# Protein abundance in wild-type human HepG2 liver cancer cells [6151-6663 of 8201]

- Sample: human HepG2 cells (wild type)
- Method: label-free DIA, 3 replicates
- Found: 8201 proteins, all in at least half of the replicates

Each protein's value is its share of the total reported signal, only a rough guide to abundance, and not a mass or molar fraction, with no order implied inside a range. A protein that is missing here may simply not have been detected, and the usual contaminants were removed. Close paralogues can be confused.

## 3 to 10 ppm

| Gene | Description |
| --- | --- |
| ABCC6 | ATP-binding cassette sub-family C member 6 |
| ABHD2 | Monoacylglycerol lipase ABHD2 |
| ABHD6 | Monoacylglycerol lipase ABHD6 |
| ABL1 | Tyrosine-protein kinase ABL1 |
| ABL2 | Tyrosine-protein kinase ABL2 |
| ABTB2 | Ankyrin repeat and BTB/POZ domain-containing protein 2 |
| ACOT11 | Acyl-coenzyme A thioesterase 11 |
| ACVR1B | Activin receptor type-1B |
| ACVR2A | Activin receptor type-2A |
| ADA | Adenosine deaminase |
| ADAT3 | Probable inactive tRNA-specific adenosine deaminase-like protein 3 |
| ADCY9 | Adenylate cyclase type 9 |
| AFG1L | AFG1-like ATPase |
| AGAP3 | Arf-GAP with GTPase, ANK repeat and PH domain-containing protein 3 |
| AGO3 | Protein argonaute-3 |
| AHCYL2 | Adenosylhomocysteinase 3 |
| AHR | Aryl hydrocarbon receptor |
| AIRIM | AFG2-interacting ribosome maturation factor |
| ALG13 | UDP-N-acetylglucosamine transferase subunit ALG13 |
| ALG14 | UDP-N-acetylglucosamine transferase subunit ALG14 |
| AMBRA1 | Activating molecule in BECN1-regulated autophagy protein 1 |
| AMD1 | S-adenosylmethionine decarboxylase proenzyme |
| AMDHD1 | Probable imidazolonepropionase |
| AMOTL2 | Angiomotin-like protein 2 |
| ANKRD13A | Ankyrin repeat domain-containing protein 13A |
| ANKRD27 | Ankyrin repeat domain-containing protein 27 |
| AP4E1 | AP-4 complex subunit epsilon-1 |
| ARHGEF28 | Rho guanine nucleotide exchange factor 28 |
| ARVCF | Splicing regulator ARVCF |
| ATF2 | Cyclic AMP-dependent transcription factor ATF-2 |
| ATF7 | Cyclic AMP-dependent transcription factor ATF-7 |
| ATXN1L | Ataxin-1-like |
| AXIN2 | Axin-2 |
| B3GNT2 | N-acetyllactosaminide beta-1,3-N-acetylglucosaminyltransferase 2 |
| B4GALT5 | Beta-1,4-galactosyltransferase 5 |
| BAD | Bcl2-associated agonist of cell death |
| BCL7B | B-cell CLL/lymphoma 7 protein family member B |
| BHLHA15 | Class A basic helix-loop-helix protein 15 |
| BHMT | Betaine--homocysteine S-methyltransferase 1 |
| BIRC5 | Baculoviral IAP repeat-containing protein 5 |
| BLTP2 | Bridge-like lipid transfer protein family member 2 |
| BLZF1 | Golgin-45 |
| BMP2K | BMP-2-inducible protein kinase |
| BORCS6 | BLOC-1-related complex subunit 6 |
| BRCA2 | Breast cancer type 2 susceptibility protein |
| BRMS1L | Breast cancer metastasis-suppressor 1-like protein |
| BUB1 | Mitotic checkpoint serine/threonine-protein kinase BUB1 |
| C12orf57 | Protein C10 |
| C15orf39 | Uncharacterized protein C15orf39 |
| C1orf174 | UPF0688 protein C1orf174 |
| C1orf226 | Uncharacterized protein C1orf226 |
| C3orf38 | Uncharacterized protein C3orf38 |
| C6orf120 | UPF0669 protein C6orf120 |
| CAMKK2 | Calcium/calmodulin-dependent protein kinase kinase 2 |
| CAMKMT | Calmodulin-lysine N-methyltransferase |
| CAMLG | Guided entry of tail-anchored proteins factor CAMLG |
| CAVIN1 | Caveolae-associated protein 1 |
| CCDC126 | Coiled-coil domain-containing protein 126 |
| CCDC127 | Coiled-coil domain-containing protein 127 |
| CCDC138 | Coiled-coil domain-containing protein 138 |
| CCDC174 | Coiled-coil domain-containing protein 174 |
| CCDC82 | Coiled-coil domain-containing protein 82 |
| CCPG1 | Cell cycle progression protein 1 |
| CD58 | Lymphocyte function-associated antigen 3 |
| CDC37L1 | Hsp90 co-chaperone Cdc37-like 1 |
| CDC42EP2 | Cdc42 effector protein 2 |
| CDCA3 | Cell division cycle-associated protein 3 |
| CDK5RAP2 | CDK5 regulatory subunit-associated protein 2 |
| CDKN1A | Cyclin-dependent kinase inhibitor 1 |
| CDR2 | Cerebellar degeneration-related protein 2 |
| CDT1 | DNA replication factor Cdt1 |
| CENPQ | Centromere protein Q |
| CENPU | Centromere protein U |
| CEP78 | Centrosomal protein of 78 kDa |
| CGNL1 | Cingulin-like protein 1 |
| CHN2 | Beta-chimaerin |
| CHPF2 | Chondroitin sulfate glucuronyltransferase |
| CHTF8 | Chromosome transmission fidelity protein 8 homolog |
| CLN8 | Protein CLN8 |
| CLSPN | Claspin |
| CNEP1R1 | Nuclear envelope phosphatase-regulatory subunit 1 |
| CNOT6L | CCR4-NOT transcription complex subunit 6-like |
| CNOT8 | CCR4-NOT transcription complex subunit 8 |
| CNPY4 | Protein canopy homolog 4 |
| COA1 | Cytochrome c oxidase assembly factor 1 homolog |
| COQ4 | Ubiquinone biosynthesis protein COQ4 homolog, mitochondrial |
| CSNK1G1 | Casein kinase I isoform gamma-1 |
| CSPP1 | Centrosome and spindle pole-associated protein 1 |
| CTU1 | Cytoplasmic tRNA 2-thiolation protein 1 |
| CXorf38 | Uncharacterized protein CXorf38 |
| CYLD | Ubiquitin carboxyl-terminal hydrolase CYLD |
| DCAF15 | DDB1- and CUL4-associated factor 15 |
| DCP1B | mRNA-decapping enzyme 1B |
| DCUN1D4 | DCN1-like protein 4 |
| DDX59 | Probable ATP-dependent RNA helicase DDX59 |
| DENND1A | DENN domain-containing protein 1A |
| DEPDC7 | DEP domain-containing protein 7 |
| DESI1 | Desumoylating isopeptidase 1 |
| DHX34 | Probable ATP-dependent RNA helicase DHX34 |
| DLC1 | Rho GTPase-activating protein 7 |
| DMAC1 | Distal membrane-arm assembly complex protein 1 |
| DNAJC21 | DnaJ homolog subfamily C member 21 |
| DNMBP | Dynamin-binding protein |
| DOLK | Dolichol kinase |
| DOP1B | Protein DOP1B |
| DPCD | Protein DPCD |
| DPY19L3 | Protein C-mannosyl-transferase DPY19L3 |
| DTD2 | D-aminoacyl-tRNA deacylase 2 |
| DTWD2 | tRNA-uridine aminocarboxypropyltransferase 2 |
| E2F4 | Transcription factor E2F4 |
| EDEM1 | ER degradation-enhancing alpha-mannosidase-like protein 1 |
| EDRF1 | Erythroid differentiation-related factor 1 |
| EEF1AKMT4 | EEF1A lysine methyltransferase 4 |
| EIF4ENIF1 | Eukaryotic translation initiation factor 4E transporter |
| ELL2 | RNA polymerase II elongation factor ELL2 |
| EMILIN1 | EMILIN-1 |
| ENGASE | Cytosolic endo-beta-N-acetylglucosaminidase |
| EPC1 | Enhancer of polycomb homolog 1 |
| EPN2 | Epsin-2 |
| ERBB3 | Receptor tyrosine-protein kinase erbB-3 |
| ERCC1 | DNA excision repair protein ERCC-1 |
| ERF | ETS domain-containing transcription factor ERF |
| ERRFI1 | ERBB receptor feedback inhibitor 1 |
| ESCO2 | N-acetyltransferase ESCO2 |
| EXO1 | Exonuclease 1 |
| EXOC6 | Exocyst complex component 6 |
| F10 | Coagulation factor X |
| FAM120C | Constitutive coactivator of PPAR-gamma-like protein 2 |
| FAM171A1 | Protein FAM171A1 |
| FAM204A | Protein FAM204A |
| FAM76A | Protein FAM76A |
| FBXL8 | F-box/LRR-repeat protein 8 |
| FBXO11 | F-box only protein 11 |
| FBXO28 | F-box only protein 28 |
| FBXO4 | F-box only protein 4 |
| FBXO42 | F-box only protein 42 |
| FBXW4 | F-box/WD repeat-containing protein 4 |
| FBXW8 | F-box/WD repeat-containing protein 8 |
| FBXW9 | F-box/WD repeat-containing protein 9 |
| FGL1 | Fibrinogen-like protein 1 |
| FHIP2A | FHF complex subunit HOOK interacting protein 2A |
| FHL2 | Four and a half LIM domains protein 2 |
| FIGNL1 | Fidgetin-like protein 1 |
| FKRP | Ribitol 5-phosphate transferase FKRP |
| FLCN | Folliculin |
| FLYWCH1 | FLYWCH-type zinc finger-containing protein 1 |
| FLYWCH2 | FLYWCH family member 2 |
| FOXA2 | Hepatocyte nuclear factor 3-beta |
| FOXM1 | Forkhead box protein M1 |
| FRA10AC1 | Protein FRA10AC1 |
| FRMD8 | FERM domain-containing protein 8 |
| FUOM | Fucose mutarotase |
| GATA6 | Transcription factor GATA-6 |
| GBP1 | Guanylate-binding protein 1 |
| GDAP2 | Ganglioside-induced differentiation-associated protein 2 |
| GEMIN8 | Gem-associated protein 8 |
| GGT7 | Glutathione hydrolase 7 |
| GID4 | Glucose-induced degradation protein 4 homolog |
| GIT2 | ARF GTPase-activating protein GIT2 |
| GLMP | Glycosylated lysosomal membrane protein |
| GMEB2 | Glucocorticoid modulatory element-binding protein 2 |
| GNPTG | N-acetylglucosamine-1-phosphotransferase subunit gamma |
| GOLT1A | Vesicle transport protein GOT1A |
| GORASP1 | Golgi reassembly stacking protein 1 |
| GPAT4 | Glycerol-3-phosphate acyltransferase 4 |
| GPATCH1 | G patch domain-containing protein 1 |
| GPT | Alanine aminotransferase 1 |
| GRAMD1A | Protein Aster-A |
| GRPEL2 | GrpE protein homolog 2, mitochondrial |
| GSTA4 | Glutathione S-transferase A4 |
| GUCD1 | Protein GUCD1 |
| HAUS5 | HAUS augmin-like complex subunit 5 |
| HAUS7 | HAUS augmin-like complex subunit 7 |
| HEMK2 | Methyltransferase HEMK2 |
| HEPACAM | Hepatic and glial cell adhesion molecule |
| HERC1 | Probable E3 ubiquitin-protein ligase HERC1 |
| HGFAC | Hepatocyte growth factor activator serine protease |
| HMGN1 | Non-histone chromosomal protein HMG-14 |
| HOGA1 | 4-hydroxy-2-oxoglutarate aldolase, mitochondrial |
| HOMER1 | Homer protein homolog 1 |
| HSD11B2 | 11-beta-hydroxysteroid dehydrogenase type 2 |
| HYAL1 | Hyaluronidase-1 |
| IFIH1 | Interferon-induced helicase C domain-containing protein 1 |
| IGSF8 | Immunoglobulin superfamily member 8 |
| IL17RA | Interleukin-17 receptor A |
| ILRUN | Protein ILRUN |
| ING3 | Inhibitor of growth protein 3 |
| INPP4A | Inositol polyphosphate-4-phosphatase type I A |
| IP6K1 | Inositol hexakisphosphate kinase 1 |
| IPO13 | Importin-13 |
| IPPK | Inositol-pentakisphosphate 2-kinase |
| IRS1 | Insulin receptor substrate 1 |
| ISG20 | Interferon-stimulated gene 20 kDa protein |
| ITGB1BP1 | Integrin beta-1-binding protein 1 |
| ITPR1 | Inositol 1,4,5-trisphosphate-gated calcium channel ITPR1 |
| JMJD7 | Bifunctional peptidase and (3S)-lysyl hydroxylase JMJD7 |
| KANK2 | KN motif and ankyrin repeat domain-containing protein 2 |
| KANSL3 | KAT8 regulatory NSL complex subunit 3 |
| KAT14 | Cysteine-rich protein 2-binding protein |
| KCTD3 | BTB/POZ domain-containing protein KCTD3 |
| KDELR2 | ER lumen protein-retaining receptor 2 |
| KDM5A | Lysine-specific demethylase 5A |
| KHDC4 | KH homology domain-containing protein 4 |
| KIDINS220 | Kinase D-interacting substrate of 220 kDa |
| KLHDC4 | Kelch domain-containing protein 4 |
| KLHL11 | Kelch-like protein 11 |
| KMT2D | Histone-lysine N-methyltransferase 2D |
| L3MBTL2 | Lethal(3)malignant brain tumor-like protein 2 |
| LDB1 | LIM domain-binding protein 1 |
| LETMD1 | LETM1 domain-containing protein 1 |
| LGR5 | Leucine-rich repeat-containing G-protein coupled receptor 5 |
| LIPC | Hepatic triacylglycerol lipase |
| LMBR1 | Limb region 1 protein homolog |
| LPCAT4 | Lysophospholipid acyltransferase LPCAT4 |
| LPIN3 | Phosphatidate phosphatase LPIN3 |
| LRMDA | Leucine-rich melanocyte differentiation-associated protein |
| LRRC8D | Volume-regulated anion channel subunit LRRC8D |
| LYN | Tyrosine-protein kinase Lyn |
| LYRM1 | LYR motif-containing protein 1 |
| LYRM2 | LYR motif-containing protein 2 |
| LYSMD3 | LysM and putative peptidoglycan-binding domain-containing protein 3 |
| LZTS3 | Leucine zipper putative tumor suppressor 3 |
| MAF1 | Repressor of RNA polymerase III transcription MAF1 homolog |
| MAFF | Transcription factor MafF |
| MAN2B2 | Epididymis-specific alpha-mannosidase |
| MANEA | Glycoprotein endo-alpha-1,2-mannosidase |
| MAP3K1 | Mitogen-activated protein kinase kinase kinase 1 |
| MAP3K20 | Mitogen-activated protein kinase kinase kinase 20 |
| MAPT | Microtubule-associated protein |
| MARK3 | MAP/microtubule affinity-regulating kinase 3 |
| MBIP | MAP3K12-binding inhibitory protein 1 |
| MCRS1 | Microspherule protein 1 |
| MED25 | Mediator of RNA polymerase II transcription subunit 25 |
| MED9 | Mediator of RNA polymerase II transcription subunit 9 |
| MEIS1 | Homeobox protein Meis1 |
| METTL15 | 12S rRNA N(4)-cytidine methyltransferase METTL15 |
| MEX3D | RNA-binding protein MEX3D |
| MFSD10 | Major facilitator superfamily domain-containing protein 10 |
| MFSD4B | Sodium-dependent glucose transporter 1 |
| MGRN1 | E3 ubiquitin-protein ligase MGRN1 |
| MICAL1 | [F-actin]-monooxygenase MICAL1 |
| MIDEAS | Mitotic deacetylase-associated SANT domain protein |
| MIEF1 | Mitochondrial dynamics protein MIEF1 |
| MINDY3 | Ubiquitin carboxyl-terminal hydrolase MINDY-3 |
| MIS18A | Protein Mis18-alpha |
| MLLT6 | Protein AF-17 |
| MLST8 | Target of rapamycin complex subunit LST8 |
| MLX | Max-like protein X |
| MMACHC | Cyanocobalamin reductase / alkylcobalamin dealkylase |
| MPV17L | Mpv17-like protein |
| MPZL2 | Myelin protein zero-like protein 2 |
| MRTFA | Myocardin related transcription factor A |
| MTMR1 | Phosphatidylinositol-3-phosphate phosphatase MTMR1 |
| MTMR10 | Myotubularin-related protein 10 |
| MTMR4 | Phosphatidylinositol-3,5-bisphosphate 3-phosphatase MTMR4 |
| MTRF1L | Peptide chain release factor 1-like, mitochondrial |
| MTX3 | Metaxin-3 |
| MUL1 | Mitochondrial ubiquitin ligase activator of NFKB 1 |
| MUS81 | Structure-specific endonuclease subunit MUS81 |
| MVB12B | Multivesicular body subunit 12B |
| MYO15B | Unconventional myosin-XVB |
| MYRF | Myelin regulatory factor |
| NAA16 | N-alpha-acetyltransferase 16, NatA auxiliary subunit |
| NAA38 | N-alpha-acetyltransferase 38, NatC auxiliary subunit |
| NAALAD2 | N-acetylated-alpha-linked acidic dipeptidase 2 |
| NCAPH2 | Condensin-2 complex subunit H2 |
| NCK2 | Cytoplasmic protein NCK2 |
| NCOA2 | Nuclear receptor coactivator 2 |
| NDUFAF6 | NADH dehydrogenase (ubiquinone) complex I, assembly factor 6 |
| NEMP1 | Nuclear envelope integral membrane protein 1 |
| NEPRO | Nucleolus and neural progenitor protein |
| NF2 | Merlin |
| NFATC2 | Nuclear factor of activated T-cells, cytoplasmic 2 |
| NFIC | Nuclear factor 1 C-type |
| NFKBIB | NF-kappa-B inhibitor beta |
| NFKBIE | NF-kappa-B inhibitor epsilon |
| NIPA1 | Magnesium transporter NIPA1 |
| NKAP | NF-kappa-B-activating protein |
| NPHP3 | Nephrocystin-3 |
| NPM2 | Nucleoplasmin-2 |
| NPRL3 | GATOR1 complex protein NPRL3 |
| NRBF2 | Nuclear receptor-binding factor 2 |
| NSD3 | Histone-lysine N-methyltransferase NSD3 |
| NUF2 | Kinetochore protein Nuf2 |
| NUS1 | Dehydrodolichyl diphosphate synthase complex subunit NUS1 |
| OBI1 | ORC ubiquitin ligase 1 |
| ODF2 | Outer dense fiber protein 2 |
| OGG1 | N-glycosylase/DNA lyase |
| ORC1 | Origin recognition complex subunit 1 |
| OTUD4 | OTU domain-containing protein 4 |
| PAXIP1 | PAX-interacting protein 1 |
| PCF11 | Pre-mRNA cleavage complex 2 protein Pcf11 |
| PDK2 | [Pyruvate dehydrogenase (acetyl-transferring)] kinase isozyme 2, mitochondrial |
| PDP2 | [Pyruvate dehydrogenase [acetyl-transferring]]-phosphatase 2, mitochondrial |
| PFKFB4 | 6-phosphofructo-2-kinase/fructose-2,6-bisphosphatase 4 |
| PGM2L1 | Glucose 1,6-bisphosphate synthase |
| PGS1 | CDP-diacylglycerol--glycerol-3-phosphate 3-phosphatidyltransferase, mitochondrial |
| PHAF1 | Phagosome assembly factor 1 |
| PHETA1 | Sesquipedalian-1 |
| PHYH | Phytanoyl-CoA dioxygenase, peroxisomal |
| PHYHD1 | Phytanoyl-CoA dioxygenase domain-containing protein 1 |
| PIAS1 | E3 SUMO-protein ligase PIAS1 |
| PIK3AP1 | Phosphoinositide 3-kinase adapter protein 1 |
| PIK3CB | Phosphatidylinositol 4,5-bisphosphate 3-kinase catalytic subunit beta isoform |
| PLTP | Phospholipid transfer protein |
| PNISR | Arginine/serine-rich protein PNISR |
| POLE2 | DNA polymerase epsilon subunit 2 |
| POLR3G | DNA-directed RNA polymerase III subunit RPC7 |
| POMGNT2 | Protein O-linked-mannose beta-1,4-N-acetylglucosaminyltransferase 2 |
| POMT1 | Protein O-mannosyl-transferase 1 |
| PPP1R12C | Protein phosphatase 1 regulatory subunit 12C |
| PPP1R3E | Protein phosphatase 1 regulatory subunit 3E |
| PPP3CB | Serine/threonine-protein phosphatase 2B catalytic subunit beta isoform |
| PRAG1 | Inactive tyrosine-protein kinase PRAG1 |
| PRKD2 | Serine/threonine-protein kinase D2 |
| PROSER1 | Proline and serine-rich protein 1 |
| PRPF18 | Pre-mRNA-splicing factor 18 |
| PRXL2C | Peroxiredoxin-like 2C |
| PTAR1 | Protein prenyltransferase alpha subunit repeat-containing protein 1 |
| PTPN3 | Tyrosine-protein phosphatase non-receptor type 3 |
| PTS | 6-pyruvoyl tetrahydrobiopterin synthase |
| PYGO2 | Pygopus homolog 2 |
| QSER1 | Glutamine and serine rich 1 |
| RAB11FIP3 | Rab11 family-interacting protein 3 |
| RAB3IP | Rab-3A-interacting protein |
| RAD9A | Cell cycle checkpoint control protein RAD9A |
| RALBP1 | RalA-binding protein 1 |
| RAP1GAP | Rap1 GTPase-activating protein 1 |
| RAP2A | Ras-related protein Rap-2a |
| RAPGEF6 | Rap guanine nucleotide exchange factor 6 |
| RAPH1 | Ras-associated and pleckstrin homology domains-containing protein 1 |
| RAVER2 | Ribonucleoprotein PTB-binding 2 |
| RBFA | Putative ribosome-binding factor A, mitochondrial |
| RBM24 | RNA-binding protein 24 |
| RBMX2 | RNA-binding motif protein, X-linked 2 |
| RC3H1 | Roquin-1 |
| RCCD1 | RCC1 domain-containing protein 1 |
| RECQL5 | ATP-dependent DNA helicase Q5 |
| RILPL1 | RILP-like protein 1 |
| RINL | Ras and Rab interactor-like protein |
| RNASE4 | Ribonuclease 4 |
| RNF167 | E3 ubiquitin-protein ligase RNF167 |
| RNF170 | E3 ubiquitin-protein ligase RNF170 |
| RNPC3 | RNA-binding region-containing protein 3 |
| RPS6KA4 | Ribosomal protein S6 kinase alpha-4 |
| RPS6KC1 | Ribosomal protein S6 kinase delta-1 |
| RUFY2 | RUN and FYVE domain-containing protein 2 |
| RUFY3 | Protein RUFY3 |
| RXYLT1 | Ribitol-5-phosphate xylosyltransferase 1 |
| SAA4 | Serum amyloid A-4 protein |
| SAP30 | Histone deacetylase complex subunit SAP30 |
| SCAF1 | Splicing factor, arginine/serine-rich 19 |
| SCAI | Protein SCAI |
| SDSL | Serine dehydratase-like |
| SEC61A2 | Protein transport protein Sec61 subunit alpha isoform 2 |
| SELENOO | Protein adenylyltransferase SelO, mitochondrial |
| SERINC3 | Serine incorporator 3 |
| SESN2 | Sestrin-2 |
| SETD6 | N-lysine methyltransferase SETD6 |
| SFT2D2 | Vesicle transport protein SFT2B |
| SH3D19 | SH3 domain-containing protein 19 |
| SHFL | Shiftless antiviral inhibitor of ribosomal frameshifting protein |
| SHPRH | E3 ubiquitin-protein ligase SHPRH |
| SIAE | Sialate O-acetylesterase |
| SIAH2 | E3 ubiquitin-protein ligase SIAH2 |
| SIPA1 | Signal-induced proliferation-associated protein 1 |
| SLAIN2 | SLAIN motif-containing protein 2 |
| SLC16A10 | Monocarboxylate transporter 10 |
| SLC17A9 | Voltage-gated purine nucleotide uniporter SLC17A9 |
| SLC20A2 | Sodium-dependent phosphate transporter 2 |
| SLC25A29 | Mitochondrial basic amino acids transporter |
| SLC27A1 | Long-chain fatty acid transport protein 1 |
| SLC30A9 | Proton-coupled zinc antiporter SLC30A9, mitochondrial |
| SLC39A11 | Zinc transporter ZIP11 |
| SLC47A1 | Multidrug and toxin extrusion protein 1 |
| SLC5A3 | Sodium/myo-inositol cotransporter |
| SLC6A8 | Sodium- and chloride-dependent creatine transporter 1 |
| SLC9A6 | Sodium/hydrogen exchanger 6 |
| SLC9A8 | Sodium/hydrogen exchanger 8 |
| SLMAP | Sarcolemmal membrane-associated protein |
| SLU7 | Pre-mRNA-splicing factor SLU7 |
| SLX4IP | Protein SLX4IP |
| SMG7 | Nonsense-mediated mRNA decay factor SMG7 |
| SMOC1 | SPARC-related modular calcium-binding protein 1 |
| SMPDL3A | Cyclic GMP-AMP phosphodiesterase SMPDL3A |
| SMTN | Smoothelin |
| SNAPC1 | snRNA-activating protein complex subunit 1 |
| SNTA1 | Alpha-1-syntrophin |
| SNUPN | Snurportin-1 |
| SNX18 | Sorting nexin-18 |
| SNX24 | Sorting nexin-24 |
| SOAT2 | Sterol O-acyltransferase 2 |
| SOX6 | Transcription factor SOX-6 |
| SP140L | Nuclear body protein SP140-like protein |
| SPAG1 | Sperm-associated antigen 1 |
| SPARC | SPARC |
| SPTBN2 | Spectrin beta chain, non-erythrocytic 2 |
| SRR | Serine racemase |
| SS18 | Protein SSXT |
| SSBP3 | Single-stranded DNA-binding protein 3 |
| SSNA1 | Microtubule nucleation factor SSNA1 |
| ST3GAL2 | CMP-N-acetylneuraminate-beta-galactosamide-alpha-2,3-sialyltransferase 2 |
| ST6GALNAC4 | Alpha-N-acetyl-neuraminyl-2,3-beta-galactosyl-1,3-N-acetyl-galactosaminide alpha-2,6-sialyltransferase |
| ST7 | Suppression of tumorigenicity 7 |
| STARD3NL | STARD3 N-terminal-like protein |
| STEAP2 | Metalloreductase STEAP2 |
| STK3 | Serine/threonine-protein kinase 3 |
| STK38L | Serine/threonine-protein kinase 38-like |
| STXBP5 | Syntaxin-binding protein 5 |
| SUCO | SUN domain-containing ossification factor |
| SVBP | Small vasohibin-binding protein |
| SVEP1 | Sushi, von Willebrand factor type A, EGF and pentraxin domain-containing protein 1 |
| SYNE1 | Nesprin-1 |
| SZRD1 | SUZ RNA-binding domain-containing |
| TACC2 | Transforming acidic coiled-coil containing protein 2 |
| TADA3 | Transcriptional adapter 3 |
| TAF1 | Transcription initiation factor TFIID subunit 1 |
| TAF10 | Transcription initiation factor TFIID subunit 10 |
| TAF1C | TATA box-binding protein-associated factor RNA polymerase I subunit C |
| TAF3 | Transcription initiation factor TFIID subunit 3 |
| TAF9B | Transcription initiation factor TFIID subunit 9B |
| TBC1D10A | TBC1 domain family member 10A |
| TBC1D20 | TBC1 domain family member 20 |
| TBC1D7 | TBC1 domain family member 7 |
| TBL1X | F-box-like/WD repeat-containing protein TBL1X |
| TDRKH | Tudor and KH domain-containing protein |
| TEAD4 | Transcriptional enhancer factor TEF-3 |
| TENT2 | Poly(A) RNA polymerase GLD2 |
| TFAP4 | Transcription factor AP-4 |
| TGFBR1 | TGF-beta receptor type-1 |
| TGIF1 | Homeobox protein TGIF1 |
| TINAGL1 | Tubulointerstitial nephritis antigen-like |
| TJP3 | Tight junction protein ZO-3 |
| TLCD3A | TLC domain-containing protein 3A |
| TMED3 | Transmembrane emp24 domain-containing protein 3 |
| TMEM131L | Transmembrane protein 131-like |
| TMEM161A | Transmembrane protein 161A |
| TMEM222 | Transmembrane protein 222 |
| TMEM259 | Membralin |
| TMEM35B | Transmembrane protein 35B |
| TMEM45B | Transmembrane protein 45B |
| TMEM59 | Transmembrane protein 59 |
| TMEM65 | Transmembrane protein 65 |
| TMEM9B | Transmembrane protein 9B |
| TNFAIP3 | Tumor necrosis factor alpha-induced protein 3 |
| TNFRSF19 | Tumor necrosis factor receptor superfamily member 19 |
| TNRC6A | Trinucleotide repeat-containing gene 6A protein |
| TOMM40L | Mitochondrial import receptor subunit TOM40B |
| TOMM5 | Mitochondrial import receptor subunit TOM5 homolog |
| TOP3B | DNA topoisomerase 3-beta-1 |
| TOPBP1 | DNA topoisomerase 2-binding protein 1 |
| TOR4A | Torsin-4A |
| TRAPPC13 | Trafficking protein particle complex subunit 13 |
| TRIO | Triple functional domain protein |
| TRIOBP | TRIO and F-actin-binding protein |
| TSC1 | Hamartin |
| TSC22D1 | TSC22 domain family protein 1 |
| TSEN2 | tRNA-splicing endonuclease subunit Sen2 |
| TTC13 | Tetratricopeptide repeat protein 13 |
| TTF1 | Transcription termination factor 1 |
| TTK | Dual specificity protein kinase TTK |
| TUBGCP5 | Gamma-tubulin complex component 5 |
| TUSC2 | Tumor suppressor candidate 2 |
| TUT1 | Speckle targeted PIP5K1A-regulated poly(A) polymerase |
| TWNK | Twinkle mtDNA helicase |
| TYW5 | tRNA wybutosine-synthesizing protein 5 |
| UBASH3B | Ubiquitin-associated and SH3 domain-containing protein B |
| UBR1 | E3 ubiquitin-protein ligase UBR1 |
| UBXN6 | UBX domain-containing protein 6 |
| UGT2B4 | UDP-glucuronosyltransferase 2B4 |
| UIMC1 | BRCA1-A complex subunit RAP80 |
| UNC13B | Unc-13 homolog B |
| UPP1 | Uridine phosphorylase 1 |
| UQCC4 | Ubiquinol-cytochrome c reductase complex assembly factor 4 |
| USP9Y | Ubiquitin carboxyl-terminal hydrolase 9Y |
| UTP23 | rRNA-processing protein UTP23 homolog |
| VGLL4 | Transcription cofactor vestigial-like protein 4 |
| VPS37B | Vacuolar protein sorting-associated protein 37B |
| WAC | WW domain-containing adapter protein with coiled-coil |
| WBP2 | WW domain-binding protein 2 |
| WDR44 | WD repeat-containing protein 44 |
| WDR7 | WD repeat-containing protein 7 |
| WIPI2 | WD repeat domain phosphoinositide-interacting protein 2 |
| WWTR1 | WW domain-containing transcription regulator protein 1 |
| XYLT2 | Xylosyltransferase 2 |
| YIPF1 | Protein YIPF1 |
| YPEL5 | Protein yippee-like 5 |
| ZBTB33 | Transcriptional regulator Kaiso |
| ZCCHC10 | Zinc finger CCHC domain-containing protein 10 |
| ZCCHC2 | Zinc finger CCHC domain-containing protein 2 |
| ZDHHC20 | Palmitoyltransferase ZDHHC20 |
| ZDHHC5 | Palmitoyltransferase ZDHHC5 |
| ZFAND3 | AN1-type zinc finger protein 3 |
| ZFTRAF1 | Zinc finger TRAF-type-containing protein 1 |
| ZFX | Zinc finger X-chromosomal protein |
| ZFYVE21 | Zinc finger FYVE domain-containing protein 21 |
| ZHX3 | Zinc fingers and homeoboxes protein 3 |
| ZNF121 | Zinc finger protein 121 |
| ZNF280C | Zinc finger protein 280C |
| ZNF330 | Zinc finger protein 330 |
| ZNF362 | Zinc finger protein 362 |
| ZNF384 | Zinc finger protein 384 |
| ZNF48 | Zinc finger protein 48 |
| ZNF503 | Zinc finger protein 503 |
| ZNF518A | Zinc finger protein 518A |
| ZNF589 | Zinc finger protein 589 |
| ZNF689 | Zinc finger protein 689 |
| ZNF69 | Zinc finger protein 69 |
| ZNF770 | Zinc finger protein 770 |
| ZNHIT2 | Zinc finger HIT domain-containing protein 2 |
| ZNHIT3 | Zinc finger HIT domain-containing protein 3 |
| ZSCAN26 | Zinc finger and SCAN domain-containing protein 26 |
| ZWINT | Outer kinetochore KNL1 complex subunit ZWINT |